Effect of DTT on the proteome of human dermal fibroblasts

Human skin fibroblasts were treated with the reducing agent dithiothreitol (DTT) and compared with untreated cells by label-free SWATH proteomics of whole-cell lysates. DTT prevents correct disulfide bond formation in the endoplasmic reticulum. Proteins that depend on such bonds to fold and leave the cell are therefore especially vulnerable.

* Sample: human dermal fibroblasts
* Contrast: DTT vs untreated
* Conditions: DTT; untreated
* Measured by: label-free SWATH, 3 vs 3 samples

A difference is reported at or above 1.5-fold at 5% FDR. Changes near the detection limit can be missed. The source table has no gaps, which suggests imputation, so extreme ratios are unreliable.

Of 2861 proteins tested, none was higher and 25 lower in “DTT” than in “untreated”.

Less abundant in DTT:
* NUCB1 (Nucleobindin-1)  5.5×, 3/3 agree
* COL1A2 (Collagen alpha-2(I) chain)  4.4×, 3/3 agree
* TNC (Tenascin)  4.2×, 3/3 agree
* LRP1 (Prolow-density lipoprotein receptor-related protein 1)  4.1×, 3/3 agree
* TIMP3 (Metalloproteinase inhibitor 3)  4×, 3/3 agree
* CCN1 (CCN family member 1)  3.3×, 3/3 agree
* NOTCH2 (Neurogenic locus notch homolog protein 2)  3×, 3/3 agree
* FBN1 (Fibrillin-1)  2.9×, 3/3 agree
* IGF2R (Cation-independent mannose-6-phosphate receptor)  2.9×, 3/3 agree
* COL6A2 (Collagen alpha-2(VI) chain)  2.9×, 3/3 agree
* CPD (Carboxypeptidase D)  2.8×, 3/3 agree
* CLCC1 (Chloride channel CLIC-like protein 1)  2.8×, 3/3 agree
* FBLN1 (Fibulin-1)  2.7×, 3/3 agree
* CEMIP (Cell migration-inducing and hyaluronan-binding protein)  2.3×, 3/3 agree
* CD59 (CD59 glycoprotein)  2.1×, 3/3 agree
* SPARC (SPARC)  2.1×, 3/3 agree
* COL6A3 (Collagen alpha-3(VI) chain)  2.1×, 3/3 agree
* GLG1 (Golgi apparatus protein 1)  2×, 3/3 agree
* LMAN1 (Protein ERGIC-53)  2×, 3/3 agree
* VASN (Vasorin)  1.9×, 3/3 agree
* LUM (Lumican)  1.9×, 3/3 agree
* LRRC59 (Leucine-rich repeat-containing protein 59)  1.9×, 3/3 agree
* COL12A1 (Collagen alpha-1(XII) chain)  1.8×, 3/3 agree
* SEC62 (Translocation protein SEC62)  1.7×, 3/3 agree
* LAMC1 (Laminin subunit gamma-1)  1.6×, 3/3 agree

The proteins that pass the test are all lower after DTT, and nearly all are secreted or membrane proteins that fold in the ER. They include fibrillar, fibril-associated and microfibrillar collagens (COL1A2, COL12A1, COL6A2, COL6A3), tenascin, fibrillin-1, fibulin-1, SPARC, lumican and TIMP3, together with large cysteine-rich receptors such as LRP1, IGF2R and NOTCH2. Only cell lysates were measured, so these losses may reflect degradation of misfolded protein rather than changes in what is secreted.